== 2-Hydroxybehenic acid ==

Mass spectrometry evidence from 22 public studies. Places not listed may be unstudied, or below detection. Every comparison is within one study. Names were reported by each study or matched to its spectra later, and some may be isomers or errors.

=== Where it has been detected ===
blood plasma (Homo sapiens)	7 studies
skeletal muscle (Bos taurus)	1 study
MDCK cells (Canis lupus familiaris)	1 study
edible part (Capsicum annuum)	1 study
edible part (Cicer arietinum)	1 study
edible part (Daucus carota)	1 study
blood serum (Homo sapiens)	1 study
blood serum (Homo sapiens with Plasmodium falciparum)	1 study
feces (Homo sapiens)	1 study
feces (Mus musculus)	1 study
cecum (Mus musculus with Escherichia coli)	1 study
cecum (Mus musculus)	1 study
blood serum (Mus musculus)	1 study
colon contents (Mus musculus)	1 study
cecal contents (Mus musculus)	1 study
colon mucosa (Mus musculus)	1 study
gastrocnemius muscle (Mus musculus)	1 study
edible part (Olea europaea)	1 study
rumen fluid (Ovis aries)	1 study
edible part (Phaseolus vulgaris)	1 study
hippocampus (Rattus norvegicus)	1 study
blood plasma (Rattus norvegicus)	1 study
edible part (Solanum lycopersicum)	1 study
edible part (Spinacia oleracea)	1 study
edible part (Zea mays)	1 study
feces (microbial community with Homo sapiens)	1 study

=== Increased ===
offspring high-fat diet vs control diet, mothers on control diet — serum of adult male C57BL/6J mice — 2.7× (n=7)

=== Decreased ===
amoxicillin vs vehicle — luminal contents of the cecum of C57BL/6 mice — 4× (n=6)